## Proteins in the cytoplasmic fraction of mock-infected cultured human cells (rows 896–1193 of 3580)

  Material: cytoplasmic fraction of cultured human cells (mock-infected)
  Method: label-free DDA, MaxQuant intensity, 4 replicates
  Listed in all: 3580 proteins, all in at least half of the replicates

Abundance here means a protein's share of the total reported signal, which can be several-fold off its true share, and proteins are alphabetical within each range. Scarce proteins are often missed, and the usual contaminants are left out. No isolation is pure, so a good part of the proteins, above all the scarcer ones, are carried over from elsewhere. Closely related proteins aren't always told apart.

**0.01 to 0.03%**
gene	protein	known_location
AASDHPPT	L-aminoadipate-semialdehyde dehydrogenase-phosphopantetheinyl transferase	cytoplasm and cytosol
ABCF2	ATP-binding cassette sub-family F member 2	
ACACA	Acetyl-CoA carboxylase 1	cytoplasm and cytosol
ACTL6A	Actin-like protein 6A	nucleus
ADI1	Acireductone dioxygenase	cytoplasm and nucleus
ADISSP	Adipose-secreted signaling protein	secreted
ADRM1	Proteasomal ubiquitin receptor ADRM1	cytoplasm and nucleus
AFG3L2	Mitochondrial inner membrane m-AAA protease component AFG3L2	mitochondrion
AGK	Acylglycerol kinase, mitochondrial	mitochondrion
AGPS	Alkyldihydroxyacetonephosphate synthase, peroxisomal	peroxisome
AHCYL1	S-adenosylhomocysteine hydrolase-like protein 1	endoplasmic reticulum and cytoplasm
AK4	Adenylate kinase 4, mitochondrial	mitochondrion
AKR7A2	Aflatoxin B1 aldehyde reductase member 2	mitochondrion and Golgi
ANXA2/ANXA2P2	Annexin A2	secreted and extracellular space
ANXA7	Annexin A7	
AP1M1	AP-1 complex subunit mu-1	Golgi and cytoplasmic vesicle
AP2B1	AP-2 complex subunit beta	cell membrane and membrane
APEH	Acylamino-acid-releasing enzyme	cytoplasm
ARL1	ADP-ribosylation factor-like protein 1	Golgi and membrane
ARL8A	ADP-ribosylation factor-like protein 8A	late endosome membrane and lysosome
ARPC3	Actin-related protein 2/3 complex subunit 3	cytoplasm and cytoskeleton
ARPC4	Actin-related protein 2/3 complex subunit 4	cytoplasm and cytoskeleton
ATAD1	Outer mitochondrial transmembrane helix translocase	mitochondrion and peroxisome
ATP5F1D	ATP synthase F(1) complex subunit delta, mitochondrial	mitochondrion
ATP5MK	ATP synthase F(0) complex subunit k, mitochondrial	mitochondrion
ATP6V1B2	V-type proton ATPase subunit B, brain isoform	apical cell membrane and melanosome
ATXN10	Ataxin-10	cytoplasm and perinuclear region
BANF1	Barrier-to-autointegration factor	nucleus and chromosome
BASP1	Brain acid soluble protein 1	cell membrane and cell projection
BCCIP	BRCA2 and CDKN1A-interacting protein	nucleus and cytoplasm
BCLAF1	Bcl-2-associated transcription factor 1	cytoplasm and nucleus
BPNT1	3'(2'),5'-bisphosphate nucleotidase 1	
BZW2	eIF5-mimic protein 1	cytoplasm
CALD1	Caldesmon	cytoplasm and cytoskeleton
CARHSP1	Calcium-regulated heat-stable protein 1	cytoplasm and p-body
CCDC6	Coiled-coil domain-containing protein 6	cytoplasm and cytoskeleton
CDK2	Cyclin-dependent kinase 2	cytoplasm and cytoskeleton
CGN	Cingulin	cell junction and tight junction
CIAPIN1	Anamorsin	cytoplasm and nucleus
CKS1B	Cyclin-dependent kinases regulatory subunit 1	
CLIC4	Chloride intracellular channel protein 4	cytoplasm and cytoskeleton
CLPX	ATP-dependent clpX-like chaperone, mitochondrial	mitochondrion
CNOT1	CCR4-NOT transcription complex subunit 1	cytoplasm and p-body
COASY	Bifunctional coenzyme A synthase	cytoplasm and mitochondrion
COLGALT1	Procollagen galactosyltransferase 1	endoplasmic reticulum
COPE	Coatomer subunit epsilon	cytoplasm and Golgi
COPG1	Coatomer subunit gamma-1	cytoplasm and Golgi
COPG2	Coatomer subunit gamma-2	cytoplasm and cytosol
COPS2	COP9 signalosome complex subunit 2	cytoplasm and nucleus
COPS5	COP9 signalosome complex subunit 5	cytoplasm and cytosol
COPS6	COP9 signalosome complex subunit 6	nucleus and cytoplasm
COPS8	COP9 signalosome complex subunit 8	cytoplasm and nucleus
COPZ1	Coatomer subunit zeta-1	cytoplasm and Golgi
CORO1C	Coronin-1C	cell membrane and cell projection
COX6B1	Cytochrome c oxidase subunit 6B1	mitochondrion
COX6C	Cytochrome c oxidase subunit 6C	mitochondrion
CPD	Carboxypeptidase D	cell membrane
CPOX	Oxygen-dependent coproporphyrinogen-III oxidase, mitochondrial	mitochondrion
CPSF6	Cleavage and polyadenylation specificity factor subunit 6	nucleus and nucleoplasm
CRYZ	Quinone oxidoreductase	cytoplasm
CSK	Tyrosine-protein kinase CSK	cytoplasm and cell membrane
CSNK2A2	Casein kinase II subunit alpha'	nucleus and cytoplasm
CSNK2B	Casein kinase II subunit beta	nucleus
CSRP2	Cysteine and glycine-rich protein 2	nucleus
CTSD	Cathepsin D	lysosome and melanosome
CUL2	Cullin-2	nucleus
CYFIP1	Cytoplasmic FMR1-interacting protein 1	cytoplasm and perinuclear region
DBI	Acyl-CoA-binding protein	endoplasmic reticulum and Golgi
DBNL	Drebrin-like protein	cytoplasm and cytoskeleton
DDRGK1	DDRGK domain-containing protein 1	endoplasmic reticulum
DDX20	Probable ATP-dependent RNA helicase DDX20	cytoplasm and nucleus
DENR	Density-regulated protein	cytoplasm
DHFR	Dihydrofolate reductase	mitochondrion and cytoplasm
DHX30	ATP-dependent RNA helicase DHX30	cytoplasm and mitochondrion
DIABLO	Diablo IAP-binding mitochondrial protein	mitochondrion and cytoplasm
DNAAF5	Dynein axonemal assembly factor 5	cytoplasm and dynein axonemal particle
DNAJA2	DnaJ homolog subfamily A member 2	membrane
DNPH1	5-hydroxymethyl-dUMP N-hydrolase	cytoplasm and nucleus
DPM1	Dolichol-phosphate mannosyltransferase subunit 1	endoplasmic reticulum
DPP3	Dipeptidyl peptidase 3	cytoplasm and cytosol
DRG1	Developmentally-regulated GTP-binding protein 1	nucleus and cytoplasm
DTYMK	Thymidylate kinase	
ECI1	Enoyl-CoA delta isomerase 1, mitochondrial	mitochondrion
ECI2	Enoyl-CoA delta isomerase 2	mitochondrion and peroxisome
EEA1	Early endosome antigen 1	cytoplasm and early endosome membrane
EEF1E1	Eukaryotic translation elongation factor 1 epsilon-1	cytoplasm and cytosol
EIF1/EIF1B	Eukaryotic translation initiation factor 1	cytoplasm
EIF4A2	Eukaryotic initiation factor 4A-II	
EIF4E	Eukaryotic translation initiation factor 4E	cytoplasm and p-body
ELOC	Elongin-C	nucleus
EMC1	ER membrane protein complex subunit 1	endoplasmic reticulum
EPHX1	Epoxide hydrolase 1	microsome membrane and endoplasmic reticulum
ERLIN2	Erlin-2	endoplasmic reticulum
FAM98B	Protein FAM98B	nucleus and cytoplasm
FANCI	Fanconi anemia group I protein	nucleus and cytoplasm
FBL	rRNA 2'-O-methyltransferase fibrillarin	nucleus and nucleolus
FDFT1	Squalene synthase	endoplasmic reticulum
FKBP10	Peptidyl-prolyl cis-trans isomerase FKBP10	endoplasmic reticulum
FKBP5	Peptidyl-prolyl cis-trans isomerase FKBP5	cytoplasm and nucleus
FKBP8	Peptidyl-prolyl cis-trans isomerase FKBP8	mitochondrion
FXR1	RNA-binding protein FXR1	cytoplasm and cytoplasmic ribonucleoprotein granule
GET3	ATPase GET3	cytoplasm and endoplasmic reticulum
GIGYF2	GRB10-interacting GYF protein 2	
GMFB	Glia maturation factor beta	
GNB1	Guanine nucleotide-binding protein G(I)/G(S)/G(T) subunit beta-1	
GNPDA1	Glucosamine-6-phosphate deaminase 1	cytoplasm
GRB2	Growth factor receptor-bound protein 2	nucleus and cytoplasm
GTPBP1	GTP-binding protein 1	cytoplasm
GTPBP4	GTP-binding protein 4	nucleus and nucleolus
H2AC14/H2AC12/H2AJ/…	Histone H2A type 1-J	nucleus and chromosome
H2BC13/H2BC14/H2BC15/…	Histone H2B type 1-L	nucleus and chromosome
H3C15/H3-3A/H3C1/…	Histone H3.2	nucleus and chromosome
HBS1L	HBS1-like protein	cytoplasm
HDAC1	Histone deacetylase 1	nucleus
HEBP2	Heme-binding protein 2	cytoplasm and mitochondrion
HEXB	Beta-hexosaminidase subunit beta	lysosome and cytoplasmic vesicle
HMOX2	Heme oxygenase 2	microsome membrane and endoplasmic reticulum
HNRNPA0	Heterogeneous nuclear ribonucleoprotein A0	nucleus
HNRNPR	Heterogeneous nuclear ribonucleoprotein R	nucleus and microsome
HTATSF1	17S U2 SnRNP complex component HTATSF1	nucleus and chromosome
IDH2	Isocitrate dehydrogenase [NADP], mitochondrial	mitochondrion
IMPDH1	Inosine-5'-monophosphate dehydrogenase 1	cytoplasm and nucleus
ISYNA1	Inositol-3-phosphate synthase 1	cytoplasm
ITGB1	Integrin beta-1	cell membrane and cell projection
ITPA	Inosine triphosphate pyrophosphatase	cytoplasm
KCTD12	BTB/POZ domain-containing protein KCTD12	presynaptic cell membrane and postsynaptic cell membrane
KIF11	Kinesin-like protein KIF11	cytoplasm and cytoskeleton
KPNA3	Importin subunit alpha-4	cytoplasm and nucleus
LASP1	LIM and SH3 domain protein 1	cytoplasm and cell cortex
LMNB1	Lamin-B1	nucleus
LRPAP1	Alpha-2-macroglobulin receptor-associated protein	rough endoplasmic reticulum lumen and endoplasmic reticulum
LRRC40	Leucine-rich repeat-containing protein 40	
MAGED2	Melanoma-associated antigen D2	
MAP2K2	Dual specificity mitogen-activated protein kinase kinase 2	cytoplasm and membrane
MAT2B	Methionine adenosyltransferase 2 subunit beta	
ME1	NADP-dependent malic enzyme	cytoplasm
ME2	NAD-dependent malic enzyme, mitochondrial	mitochondrion
MIA3	Transport and Golgi organization protein 1 homolog	endoplasmic reticulum
MRI1	Methylthioribose-1-phosphate isomerase	nucleus and cytoplasm
MRPS22	Small ribosomal subunit protein mS22	mitochondrion
MTHFD1L	Monofunctional C1-tetrahydrofolate synthase, mitochondrial	mitochondrion
MTREX	Exosome RNA helicase MTR4	nucleus and nucleoplasm
MYCBP	c-Myc-binding protein	cytoplasm and nucleus
MYDGF	Myeloid-derived growth factor	secreted and endoplasmic reticulum
NAA25	N-alpha-acetyltransferase 25, NatB auxiliary subunit	cytoplasm
NAE1	NEDD8-activating enzyme E1 regulatory subunit	cell membrane
NAP1L4	Nucleosome assembly protein 1-like 4	nucleus and cytoplasm
NAPA	Alpha-soluble NSF attachment protein	cell membrane
NAXE	NAD(P)H-hydrate epimerase	mitochondrion and secreted
NCLN	BOS complex subunit NCLN	endoplasmic reticulum
NDUFA8	NADH dehydrogenase [ubiquinone] 1 alpha subcomplex subunit 8	mitochondrion
NDUFS3	NADH dehydrogenase [ubiquinone] iron-sulfur protein 3, mitochondrial	mitochondrion
NHERF1	Na(+)/H(+) exchange regulatory cofactor NHE-RF1	cytoplasm and apical cell membrane
NIPSNAP1	Protein NipSnap homolog 1	mitochondrion
NMT1	Glycylpeptide N-tetradecanoyltransferase 1	cytoplasm and cytosol
NOMO2/NOMO1/NOMO3	BOS complex subunit NOMO2	endoplasmic reticulum
NSDHL	Sterol-4-alpha-carboxylate 3-dehydrogenase, decarboxylating	endoplasmic reticulum and lipid droplet
NUP153	Nuclear pore complex protein Nup153	nucleus and nuclear pore complex
NUP210	Nuclear pore membrane glycoprotein 210	nucleus and nuclear pore complex
NUP93	Nuclear pore complex protein Nup93	nucleus and nuclear pore complex
NUTF2	Nuclear transport factor 2	cytoplasm and cytosol
OGT	UDP-N-acetylglucosamine--peptide N-acetylglucosaminyltransferase 110 kDa subunit	nucleus and cytoplasm
OPA1	Dynamin-like GTPase OPA1, mitochondrial	mitochondrion
PACSIN2	Protein kinase C and casein kinase substrate in neurons protein 2	cytoplasm and cytoskeleton
PBK	Lymphokine-activated killer T-cell-originated protein kinase	
PDCD4	Programmed cell death protein 4	nucleus and cytoplasm
PDS5A	Sister chromatid cohesion protein PDS5 homolog A	nucleus
PFDN5	Prefoldin subunit 5	nucleus and cytoplasm
PGAM5	Serine/threonine-protein phosphatase PGAM5, mitochondrial	mitochondrion
PHPT1	14 kDa phosphohistidine phosphatase	cytoplasm
PKN2	Serine/threonine-protein kinase N2	cytoplasm and nucleus
PLD3	5'-3' exonuclease PLD3	endoplasmic reticulum and lysosome
PLOD1	Procollagen-lysine,2-oxoglutarate 5-dioxygenase 1	rough endoplasmic reticulum membrane
PNPT1	Polyribonucleotide nucleotidyltransferase 1, mitochondrial	cytoplasm and mitochondrion
POFUT1	GDP-fucose protein O-fucosyltransferase 1	endoplasmic reticulum
POLDIP2	Polymerase delta-interacting protein 2	mitochondrion and nucleus
POLR2B	DNA-directed RNA polymerase II subunit RPB2	nucleus
PPME1	Protein phosphatase methylesterase 1	
PPP2R5D	Serine/threonine-protein phosphatase 2A 56 kDa regulatory subunit delta isoform	cytoplasm and nucleus
PPP5C	Serine/threonine-protein phosphatase 5	nucleus and cytoplasm
PPT1	Palmitoyl-protein thioesterase 1	lysosome and secreted
PRDX5	Peroxiredoxin-5, mitochondrial	mitochondrion and cytoplasm
PREP	Prolyl endopeptidase	cytoplasm
PRKAR2A	cAMP-dependent protein kinase type II-alpha regulatory subunit	cytoplasm and cell membrane
PRPF19	Pre-mRNA-processing factor 19	nucleus and nucleoplasm
PSIP1	PC4 and SFRS1-interacting protein	nucleus
PSMB3	Proteasome subunit beta type-3	cytoplasm and nucleus
PSMB7	Proteasome subunit beta type-7	cytoplasm and nucleus
PSME1	Proteasome activator complex subunit 1	
PTCD3	Small ribosomal subunit protein mS39	mitochondrion
PTMS	Parathymosin	
PTPA	Serine/threonine-protein phosphatase 2A activator	cytoplasm and nucleus
PTPN11	Tyrosine-protein phosphatase non-receptor type 11	cytoplasm and nucleus
PUS7	Pseudouridylate synthase 7 homolog	nucleus
RAB10	Ras-related protein Rab-10	cytoplasmic vesicle membrane and Golgi
RAB18	Ras-related protein Rab-18	endoplasmic reticulum and Golgi
RAB21	Ras-related protein Rab-21	endoplasmic reticulum and Golgi
RANBP2	E3 SUMO-protein ligase RanBP2	nucleus and nuclear pore complex
RAVER1	Ribonucleoprotein PTB-binding 1	nucleus and cytoplasm
RBM12	RNA-binding protein 12	nucleus
RBM17	Splicing factor 45	nucleus
RBM3	RNA-binding protein 3	nucleus and cytoplasm
RBM39	RNA-binding protein 39	nucleus
RBM4	RNA-binding protein 4	nucleus and nucleolus
RFC4	Replication factor C subunit 4	nucleus
RFC5	Replication factor C subunit 5	nucleus
RNF40	E3 ubiquitin-protein ligase BRE1B	nucleus
RNH1	Ribonuclease inhibitor	cytoplasm and nucleus
RO60	RNA-binding protein RO60	cytoplasm
RPA3	Replication protein A 14 kDa subunit	nucleus
RPAP3	RNA polymerase II-associated protein 3	
RPL37A	Large ribosomal subunit protein eL43	cytoplasm
RPL39P5/RPL39	Putative ribosomal protein eL39-like 5	
RPS6KA3	Ribosomal protein S6 kinase alpha-3	nucleus and cytoplasm
RRM2	Ribonucleoside-diphosphate reductase subunit M2	cytoplasm and nucleus
RTRAF	RNA transcription, translation and transport factor protein	nucleus and cytoplasm
SACM1L	Phosphatidylinositol-3-phosphatase SAC1	endoplasmic reticulum and Golgi
SAMHD1	Deoxynucleoside triphosphate triphosphohydrolase SAMHD1	nucleus and chromosome
SARNP	SAP domain-containing ribonucleoprotein	nucleus
SARS2	Serine--tRNA ligase, mitochondrial	mitochondrion
SBDS	Ribosome maturation protein SBDS	cytoplasm and nucleus
SCAMP1	Secretory carrier-associated membrane protein 1	Golgi and recycling endosome membrane
SCFD1	Sec1 family domain-containing protein 1	cytoplasm and endoplasmic reticulum
SCO1	Protein SCO1 homolog, mitochondrial	mitochondrion
SDF4	45 kDa calcium-binding protein	Golgi and cytoplasm
SEC13	Protein SEC13 homolog	cytoplasmic vesicle and copii-coated vesicle membrane
SEC23B	Protein transport protein Sec23B	cytoplasmic vesicle and copii-coated vesicle membrane
SERPINB6	Serpin B6	cytoplasm
SGTA	Small glutamine-rich tetratricopeptide repeat-containing protein alpha	cytoplasm and nucleus
SKIC8	Superkiller complex protein 8	nucleus and cytoplasm
SLC12A2	Solute carrier family 12 member 2	basolateral cell membrane
SLK	STE20-like serine/threonine-protein kinase	cytoplasm
SNRNP70	U1 small nuclear ribonucleoprotein 70 kDa	nucleus and nucleoplasm
SNRPD1	Small nuclear ribonucleoprotein Sm D1	cytoplasm and cytosol
SNRPD3	Small nuclear ribonucleoprotein Sm D3	cytoplasm and cytosol
SNRPF	Small nuclear ribonucleoprotein F	cytoplasm and cytosol
SNX3	Sorting nexin-3	early endosome and cytoplasmic vesicle
SOD2	Superoxide dismutase [Mn], mitochondrial	mitochondrion
SRP54	Signal recognition particle subunit SRP54	nucleus and cytoplasm
SRPK1	SRSF protein kinase 1	cytoplasm and nucleus
SRPRB	Signal recognition particle receptor subunit beta	endoplasmic reticulum
SRSF1	Serine/arginine-rich splicing factor 1	cytoplasm and nucleus
SRSF11	Serine/arginine-rich splicing factor 11	nucleus
STAT3	Signal transducer and activator of transcription 3	cytoplasm and nucleus
STK26/STK24	Serine/threonine-protein kinase 26	cytoplasm and Golgi
STRN4	Striatin-4	cytoplasm
STX7	Syntaxin-7	early endosome membrane
SUMO1	Small ubiquitin-related modifier 1	nucleus and cytoplasm
SUPT6H	Transcription elongation factor SPT6	nucleus
SYAP1	Synapse-associated protein 1	cytoplasm and perinuclear region
TBCE	Tubulin-specific chaperone E	cytoplasm and cytoskeleton
TCEA1	Transcription elongation factor A protein 1	nucleus
TCERG1	Transcription elongation regulator 1	nucleus
TIMM13	Mitochondrial import inner membrane translocase subunit Tim13	mitochondrion
TMED2	Transmembrane emp24 domain-containing protein 2	cytoplasmic vesicle membrane and cytoplasmic vesicle
TMED9	Transmembrane emp24 domain-containing protein 9	endoplasmic reticulum and Golgi
TMEM43	Transmembrane protein 43	endoplasmic reticulum and nucleus
TMSB10	Thymosin beta-10	cytoplasm and cytoskeleton
TMX1	Thioredoxin-related transmembrane protein 1	endoplasmic reticulum and mitochondrion
TOR1AIP1	Torsin-1A-interacting protein 1	nucleus
TPD52	Tumor protein D52	
TPM2	Tropomyosin beta chain	cytoplasm and cytoskeleton
TRIM25	E3 ubiquitin/ISG15 ligase TRIM25	cytoplasm and stress granule
TSNAX	Translin-associated protein X	cytoplasm and perinuclear region
TSR1	Pre-rRNA-processing protein TSR1 homolog	nucleus and nucleolus
TTC1	Tetratricopeptide repeat protein 1	
TUBB8	Tubulin beta-8 chain	cytoplasm and cytoskeleton
TXNDC12	Thioredoxin domain-containing protein 12	endoplasmic reticulum
TXNDC17	Thioredoxin domain-containing protein 17	cytoplasm
TXNRD1	Thioredoxin reductase 1, cytoplasmic	cytoplasm and nucleus
U2SURP	U2 snRNP-associated SURP motif-containing protein	nucleus
UBA6	Ubiquitin-like modifier-activating enzyme 6	
UBE2S	Ubiquitin-conjugating enzyme E2 S	
UBR4	E3 ubiquitin-protein ligase UBR4	cytoplasm and cytoskeleton
UCHL5	Ubiquitin carboxyl-terminal hydrolase isozyme L5	cytoplasm and nucleus
UFD1	Ubiquitin recognition factor in ER-associated degradation protein 1	nucleus and cytoplasm
UGGT1	UDP-glucose:glycoprotein glucosyltransferase 1	endoplasmic reticulum
UNC45A	Protein unc-45 homolog A	cytoplasm and perinuclear region
UQCRFS1	Cytochrome b-c1 complex subunit Rieske, mitochondrial	mitochondrion
USP7	Ubiquitin carboxyl-terminal hydrolase 7	nucleus and cytoplasm
VAMP3	Vesicle-associated membrane protein 3	early endosome membrane and recycling endosome membrane
VBP1	Prefoldin subunit 3	cytoplasm and nucleus
VPS29	Vacuolar protein sorting-associated protein 29	cytoplasm and membrane
WAPL	Wings apart-like protein homolog	nucleus and chromosome
XPNPEP1	Xaa-Pro aminopeptidase 1	cytoplasm and cytosol
XPO7	Exportin-7	cytoplasm and nucleus
XPOT	Exportin-T	nucleus and cytoplasm
XRN2	5'-3' exoribonuclease 2	nucleus and nucleolus
YARS2	Tyrosine--tRNA ligase, mitochondrial	mitochondrion
YTHDF2	YTH domain-containing family protein 2	cytoplasm and cytosol
ZC3H15	Zinc finger CCCH domain-containing protein 15	cytoplasm and nucleus
ZNF207	BUB3-interacting and GLEBS motif-containing protein ZNF207	nucleus and chromosome

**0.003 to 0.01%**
gene	protein_name	known_location
ACADSB	Short/branched chain specific acyl-CoA dehydrogenase, mitochondrial	mitochondrion
DAZAP1	DAZ-associated protein 1	cytoplasm and nucleus
EPPK1	Epiplakin	cytoplasm and cytoskeleton
GSTK1	Glutathione S-transferase kappa 1	peroxisome
HEXA	Beta-hexosaminidase subunit alpha	lysosome
HMGN3	High mobility group nucleosome-binding domain-containing protein 3	nucleus